== Proteins of purified brain myelin from 6-month-old wild-type mice [1-172 of 1034] ==

Myelin was isolated from whole mouse brains by sucrose density gradient centrifugation, which collects the light, lipid-rich membrane of the sheath that oligodendrocytes wrap around axons. These are wild-type control animals from a study of mice lacking fatty acid 2-hydroxylase (FA2H). FA2H makes the 2-hydroxylated sphingolipids that are abundant in myelin, and its loss causes the human disease spastic paraplegia 35.

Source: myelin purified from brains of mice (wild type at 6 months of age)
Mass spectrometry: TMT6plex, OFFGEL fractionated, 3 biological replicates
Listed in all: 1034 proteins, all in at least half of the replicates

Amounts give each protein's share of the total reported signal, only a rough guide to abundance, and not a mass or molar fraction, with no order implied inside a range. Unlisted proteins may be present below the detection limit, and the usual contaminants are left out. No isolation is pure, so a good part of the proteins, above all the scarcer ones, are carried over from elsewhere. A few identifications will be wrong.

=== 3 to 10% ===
Cnp (2',3'-cyclic-nucleotide 3'-phosphodiesterase) [P16330]: usual location: membrane and melanosome; Plp1 (Myelin proteolipid protein) [P60202]: usual location: cell membrane and myelin membrane.

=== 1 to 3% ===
Atp1a3 (Sodium/potassium-transporting ATPase subunit alpha-3) [Q6PIC6]: usual location: cell membrane; Mbp (Myelin basic protein) [P04370]: usual location: myelin membrane and cytoplasm.

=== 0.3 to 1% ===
Actg1/Actb/Actbl2 (Actin, cytoplasmic 2) [P63260]: usual location: cytoplasm and cytoskeleton; Aldoa (Fructose-bisphosphate aldolase A) [P05064]: usual location: cytoplasm and myofibril; Anxa5 (Annexin A5) [P48036]; Atp1a1 (Sodium/potassium-transporting ATPase subunit alpha-1) [Q8VDN2]: usual location: cell membrane and basolateral cell membrane; Atp1b1 (Sodium/potassium-transporting ATPase subunit beta-1) [P14094]: usual location: cell membrane and apical cell membrane; Atp2b2 (Plasma membrane calcium-transporting ATPase 2) [Q9R0K7]: usual location: cell membrane and apical cell membrane; Atp5f1a (ATP synthase F(1) complex subunit alpha, mitochondrial) [Q03265]: usual location: mitochondrion and cell membrane; Basp1 (Brain acid soluble protein 1) [Q91XV3]: usual location: cell membrane and cell projection; Bcas1 (Breast carcinoma-amplified sequence 1 homolog) [Q80YN3]: usual location: cytoplasm; Bin1 (Myc box-dependent-interacting protein 1) [O08539]: usual location: nucleus and cytoplasm; Cldn11 (Claudin-11) [Q60771]: usual location: cell junction and tight junction; Cnrip1 (CB1 cannabinoid receptor-interacting protein 1) [Q5M8N0]; Cntn1 (Contactin-1) [P12960]: usual location: cell membrane; Cntnap1 (Contactin-associated protein 1) [O54991]: usual location: membrane and cell junction; Cycs (Cytochrome c, somatic) [P62897]: usual location: mitochondrion; Dnm1 (Dynamin-1) [P39053]: usual location: cell membrane and membrane; Dync1h1 (Cytoplasmic dynein 1 heavy chain 1) [Q9JHU4]: usual location: cytoplasm and cytoskeleton; Eef1a2 (Elongation factor 1-alpha 2) [P62631]: usual location: endoplasmic reticulum; Epb41l2 (Band 4.1-like protein 2) [O70318]: usual location: cytoplasm and cytoskeleton; Epb41l3 (Band 4.1-like protein 3) [Q9WV92]: usual location: cytoplasm and cytoskeleton; Ezr (Ezrin) [P26040]: usual location: apical cell membrane and cell projection.
Fmnl2 (Formin-like protein 2) [A2APV2]; Gapdh (Glyceraldehyde-3-phosphate dehydrogenase) [P16858]: usual location: cytoplasm and cytosol; Glul (Glutamine synthetase) [P15105]: usual location: cytoplasm and cytosol; Gnai2 (Guanine nucleotide-binding protein G(i) subunit alpha-2) [P08752]: usual location: cytoplasm and cytoskeleton; Gnao1 (Guanine nucleotide-binding protein G(o) subunit alpha) [P18872]: usual location: cell membrane and membrane; Gnas (Guanine nucleotide-binding protein G(s) subunit alpha isoforms short) [P63094]: usual location: cell membrane; Gnb2 (Guanine nucleotide-binding protein G(I)/G(S)/G(T) subunit beta-2) [P62880]: usual location: cytoplasm and perinuclear region; Got2 (Aspartate aminotransferase, mitochondrial) [P05202]: usual location: mitochondrion and cell membrane; Hspa8 (Heat shock cognate 71 kDa protein) [P63017]: usual location: cytoplasm and melanosome; Igsf8 (Immunoglobulin superfamily member 8) [Q8R366]: usual location: cell membrane; Ina (Alpha-internexin) [P46660]; Mag (Myelin-associated glycoprotein) [P20917]: usual location: cell membrane and membrane raft; Map1a (Microtubule-associated protein 1A) [Q9QYR6]: usual location: cytoplasm and cytoskeleton; Map1b (Microtubule-associated protein 1B) [P14873]: usual location: cytoplasm and cytoskeleton; Mdh2 (Malate dehydrogenase, mitochondrial) [P08249]: usual location: mitochondrion; Mog (Myelin-oligodendrocyte glycoprotein) [Q61885]: usual location: membrane; Msn (Moesin) [P26041]: usual location: cell membrane and cytoplasm; Myh14 (Myosin-14) [Q6URW6]; Myo1d (Unconventional myosin-Id) [Q5SYD0]: usual location: cytoplasm and perikaryon; Ncam1 (Neural cell adhesion molecule 1) [P13595]: usual location: cell membrane; Nfasc (Neurofascin) [E9PW06].
Pkm (Pyruvate kinase PKM) [P52480]: usual location: cytoplasm and nucleus; Plcb1 (1-phosphatidylinositol 4,5-bisphosphate phosphodiesterase beta-1) [Q9Z1B3]: usual location: nucleus and cytoplasm; Ppia (Peptidyl-prolyl cis-trans isomerase A) [P17742]: usual location: cytoplasm and secreted; Prdx1 (Peroxiredoxin-1) [P35700]: usual location: cytoplasm; Rab1a (Ras-related protein Rab-1A) [P62821]: usual location: Golgi and endoplasmic reticulum; Rala (Ras-related protein Ral-A) [P63321]: usual location: cell membrane and cleavage furrow; Rap1a (Ras-related protein Rap-1A) [P62835]: usual location: cell membrane and cell junction; Rhob (Rho-related GTP-binding protein RhoB) [P62746]: usual location: late endosome membrane and cell membrane; Septin4 (Septin-4) [P28661]: usual location: cytoplasm and cell projection; Septin7 (Septin-7) [O55131]: usual location: cytoplasm and chromosome; Sirt2 (NAD-dependent protein deacetylase sirtuin-2) [Q8VDQ8]: usual location: nucleus and cytoplasm; Slc12a2 (Solute carrier family 12 member 2) [P55012]: usual location: basolateral cell membrane; Slc44a1 (Choline transporter-like protein 1) [Q6X893]: usual location: cell membrane and mitochondrion; Snap25 (Synaptosomal-associated protein 25) [P60879]: usual location: cytoplasm and perinuclear region; Sptan1 (Spectrin alpha chain, non-erythrocytic 1) [P16546]: usual location: cytoplasm and cytoskeleton; Sptbn1 (Spectrin beta chain, non-erythrocytic 1) [Q62261]: usual location: cytoplasm and cytoskeleton; Sptbn2 (Spectrin beta chain) [Q68FG2]; Tnr (Tenascin-R) [Q8BYI9]: usual location: secreted and extracellular space; Tuba1a/Tuba1c/Tuba3a/… (Tubulin alpha-1A chain) [P68369]: usual location: cytoplasm and cytoskeleton; Tubb4b (Tubulin beta-4B chain) [P68372]: usual location: cytoplasm and cytoskeleton.

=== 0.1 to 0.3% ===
Acot7 (Cytosolic acyl coenzyme A thioester hydrolase) [Q91V12]: usual location: cytoplasm and cytosol; Adam22 (Disintegrin and metalloproteinase domain-containing protein 22) [Q9R1V6]: usual location: cell membrane and cell projection; Adam23 (Disintegrin and metalloproteinase domain-containing protein 23) [Q9R1V7]: usual location: cell membrane and secreted; Adap1 (ArfGAP with dual PH domains 1) [E9PY16]; Aldh3b1 (Aldehyde dehydrogenase family 3 member B1) [Q80VQ0]: usual location: cell membrane; Ank2 (Ankyrin-2) [Q8C8R3]: usual location: cytoplasm and cytoskeleton; Ank3 (Ankyrin-3) [G5E8K5]: usual location: cytoplasm and cytoskeleton; Anln (Anillin) [Q8K298]: usual location: nucleus and cytoplasm; Ap2a1 (AP-2 complex subunit alpha-1) [P17426]: usual location: cell membrane and membrane; Ap2b1 (AP-2 complex subunit beta) [Q9DBG3]: usual location: cell membrane and membrane; Ass1 (Argininosuccinate synthase) [P16460]: usual location: cytoplasm and cytosol; Atp1a2 (Sodium/potassium-transporting ATPase subunit alpha-2) [Q6PIE5]: usual location: membrane and cell membrane; Atp1b3 (Sodium/potassium-transporting ATPase subunit beta-3) [P97370]: usual location: apical cell membrane and basolateral cell membrane.
Atp5f1b (ATP synthase F(1) complex catalytic subunit beta, mitochondrial) [P56480]: usual location: mitochondrion; Baiap2 (BAR/IMD domain-containing adapter protein 2) [Q8BKX1]: usual location: cytoplasm and membrane; Calr (Calreticulin) [P14211]: usual location: endoplasmic reticulum and cytoplasm; Camk2a (Calcium/calmodulin-dependent protein kinase type II subunit alpha) [P11798]: usual location: cytoplasm and synapse; Camk2b (Calcium/calmodulin-dependent protein kinase type II subunit beta) [P28652]: usual location: cytoplasm and cytoskeleton; Cd81 (CD81 antigen) [P35762]: usual location: cell membrane and basolateral cell membrane; Cd82 (CD82 antigen) [P40237]: usual location: cell membrane and cytoplasmic vesicle; Cd9 (CD9 antigen) [P40240]: usual location: cell membrane and membrane; Cdc42 (Cell division control protein 42 homolog) [P60766]: usual location: cell membrane and midbody; Cdc42bpb (Serine/threonine-protein kinase MRCK beta) [Q7TT50]: usual location: cytoplasm and cell membrane; Cfl1 (Cofilin-1) [P18760]: usual location: nucleus and cytoplasm; Ckap5 (Cytoskeleton-associated protein 5) [A2AGT5]: usual location: cytoplasm and cytoskeleton; Cltc (Clathrin heavy chain 1) [Q68FD5]: usual location: cytoplasmic vesicle membrane and membrane.
Cntn2 (Contactin-2) [Q61330]: usual location: cell membrane; Cntnap2 (Contactin-associated protein-like 2) [Q9CPW0]: usual location: membrane and cell projection; Cpm (Carboxypeptidase M) [Q80V42]: usual location: cell membrane; Daam2 (Disheveled-associated activator of morphogenesis 2) [Q80U19]; Dnm3 (Dynamin-3) [Q8BZ98]: usual location: cytoplasm and cytoskeleton; Dpysl2 (Dihydropyrimidinase-related protein 2) [O08553]: usual location: cytoplasm and cytosol; Eno1 (Alpha-enolase) [P17182]: usual location: cytoplasm and cell membrane; Eno2 (Gamma-enolase) [P17183]: usual location: cytoplasm and cell membrane; Enpp6 (Glycerophosphocholine cholinephosphodiesterase ENPP6) [Q8BGN3]: usual location: cell membrane; Flot1 (Flotillin-1) [O08917]: usual location: cell membrane and endosome; Gdi2 (Rab GDP dissociation inhibitor beta) [Q61598]: usual location: cytoplasm and membrane; Gna13 (Guanine nucleotide-binding protein subunit alpha-13) [P27601]: usual location: membrane and melanosome; Gnai1 (Guanine nucleotide-binding protein G(i) subunit alpha-1) [B2RSH2]: usual location: nucleus and cytoplasm.
Gnaq (Guanine nucleotide-binding protein G(q) subunit alpha) [P21279]: usual location: cell membrane and Golgi; Gnb1 (Guanine nucleotide-binding protein G(I)/G(S)/G(T) subunit beta-1) [P62874]; Golga7 (Golgin subfamily A member 7) [Q91W53]: usual location: Golgi; Gpm6b (Neuronal membrane glycoprotein M6-b) [P35803]: usual location: membrane and cell membrane; Gpx4 (Phospholipid hydroperoxide glutathione peroxidase GPX4) [O70325]: usual location: mitochondrion and cytoplasm; Gsn (Gelsolin) [P13020]: usual location: cytoplasm and cytoskeleton; Hbb-b1 [A8DUK4]; Hdac11 (Histone deacetylase 11) [Q91WA3]: usual location: nucleus; Hras (GTPase HRas) [Q61411]: usual location: cell membrane and Golgi; Hspa12a (Heat shock 70 kDa protein 12A) [Q8K0U4]: usual location: cytoplasm and nucleus; Inpp5a (Inositol polyphosphate-5-phosphatase A) [Q7TNC9]: usual location: cell membrane and cell projection; Jam3 (Junctional adhesion molecule C) [Q9D8B7]: usual location: cell membrane and cell junction; Lgi1 (Leucine-rich glioma-inactivated protein 1) [Q9JIA1]: usual location: secreted and synapse.
Lgi3 (Leucine-rich repeat LGI family member 3) [Q8K406]: usual location: secreted and cytoplasmic vesicle; Lrrc57 (Leucine-rich repeat-containing protein 57) [Q9D1G5]: usual location: membrane; Lsamp (Limbic system-associated membrane protein) [Q8BLK3]: usual location: cell membrane; Map6 (Microtubule-associated protein 6) [Q7TSJ2]: usual location: cytoplasm and cytoskeleton; Map7d2 (MAP7 domain-containing protein 2) [A2AG50]: usual location: cytoplasm and cytoskeleton; Mapt (Microtubule-associated protein tau) [P10637]: usual location: cytoplasm and cytosol; Mdh1 (Malate dehydrogenase, cytoplasmic) [P14152]: usual location: cytoplasm and cytosol; Mif (Macrophage migration inhibitory factor) [P34884]: usual location: secreted and cytoplasm; Myo5a (Unconventional myosin-Va) [Q99104]; Ndrg1 (Protein NDRG1) [Q62433]: usual location: cytoplasm and cytosol; Ndufs1 (NADH-ubiquinone oxidoreductase 75 kDa subunit, mitochondrial) [Q91VD9]: usual location: mitochondrion; Nefl (Neurofilament light polypeptide) [P08551]: usual location: cell projection and axon; Nefm (Neurofilament medium polypeptide) [P08553]: usual location: cytoplasm and cytoskeleton.
Nsf (Vesicle-fusing ATPase) [P46460]: usual location: cytoplasm; P4hb (Protein disulfide-isomerase) [P09103]: usual location: endoplasmic reticulum and melanosome; Plec (Plectin) [Q9QXS1]: usual location: cytoplasm and cytoskeleton; Prdx2 (Peroxiredoxin-2) [Q61171]: usual location: cytoplasm; Prdx5 (Peroxiredoxin-5, mitochondrial) [P99029]: usual location: mitochondrion and cytoplasm; Prkce (Protein kinase C epsilon type) [P16054]: usual location: cytoplasm and cytoskeleton; Prnp (Major prion protein) [P04925]: usual location: cell membrane and Golgi; Psap (Prosaposin) [Q61207]: usual location: secreted and lysosome; Psd3 (PH and SEC7 domain-containing protein 3) [Q2PFD7]: usual location: cell membrane and cell projection; Rab10 (Ras-related protein Rab-10) [P61027]: usual location: cytoplasmic vesicle membrane and Golgi; Rab14 (Ras-related protein Rab-14) [Q91V41]: usual location: recycling endosome and early endosome membrane; Rab2a/Rab2b (Ras-related protein Rab-2A) [P53994]: usual location: endoplasmic reticulum and melanosome; Rab5c (Ras-related protein Rab-5C) [P35278]: usual location: cell membrane and early endosome membrane.
Rab6b (Ras-related protein Rab-6B) [P61294]: usual location: Golgi and endoplasmic reticulum; Rab7a (Ras-related protein Rab-7a) [P51150]: usual location: cytoplasmic vesicle and phagosome membrane; Rac1 (Ras-related C3 botulinum toxin substrate 1) [P63001]: usual location: cell membrane and melanosome; Rasa3 (Ras GTPase-activating protein 3) [Q60790]; Rdx (Radixin) [P26043]: usual location: cell membrane and cytoplasm; Rhoa/Rhoc (Transforming protein RhoA) [Q9QUI0]: usual location: cell membrane and cytoplasm; Rhog (Rho-related GTP-binding protein RhoG) [P84096]: usual location: cell membrane; Rp2 (Protein XRP2) [Q9EPK2]: usual location: cell membrane and cell projection; Rtn4 (Reticulon-4) [Q99P72]: usual location: endoplasmic reticulum and cell membrane; Septin8 (Septin-8) [Q8CHH9]: usual location: cytoplasm and cytoskeleton; Slc25a4 (ADP/ATP translocase 1) [P48962]: usual location: mitochondrion and membrane; Slc25a5 (ADP/ATP translocase 2) [P51881]: usual location: mitochondrion and membrane; Src (Proto-oncogene tyrosine-protein kinase Src) [P05480]: usual location: cell membrane and mitochondrion.
Stx1b (Syntaxin-1B) [P61264]: usual location: membrane; Stxbp1 (Syntaxin-binding protein 1) [O08599]: usual location: cytoplasm and cytosol; Stxbp3 (Syntaxin-binding protein 3) [Q60770]: usual location: cytoplasm and cytosol; Stxbp6 (Syntaxin-binding protein 6) [Q8R3T5]: usual location: cytoplasm and membrane; Syn1 (Synapsin-1) [O88935]: usual location: synapse and Golgi; Tjp2 (Tight junction protein 2) [Q9Z0U1]: usual location: cell junction and adherens junction; Tpi1 (Triosephosphate isomerase) [P17751]: usual location: cytoplasm; Tppp (Tubulin polymerization-promoting protein) [Q7TQD2]: usual location: Golgi and cytoplasm; Tppp3 (Tubulin polymerization-promoting protein family member 3) [Q9CRB6]: usual location: cytoplasm and cytoskeleton; Tuba4a (Tubulin alpha-4A chain) [P68368]: usual location: cytoplasm and cytoskeleton; Vdac1 (Non-selective voltage-gated ion channel VDAC1) [Q60932]: usual location: mitochondrion and cell membrane; Vdac2 (Non-selective voltage-gated ion channel VDAC2) [Q60930]: usual location: mitochondrion and membrane; Vsnl1 (Visinin-like protein 1) [P62761].
Ywhae (14-3-3 protein epsilon) [P62259]: usual location: nucleus and cytoplasm; Ywhag (14-3-3 protein gamma) [P61982]: usual location: cytoplasm and cytosol.

The classic myelin proteins CNP, PLP1 and MBP lead the list, with MOG, MAG, BCAS1 and sirtuin-2 also near the top. Paranodal and axonal adhesion proteins such as contactin-1, neurofascin and CNTNAP1 appear, along with Na+/K+-ATPase subunits, spectrins and tubulin. Gradient-purified myelin also carries some axolemma and other membranes, which is why mitochondrial and synaptic proteins such as SNAP25 are present.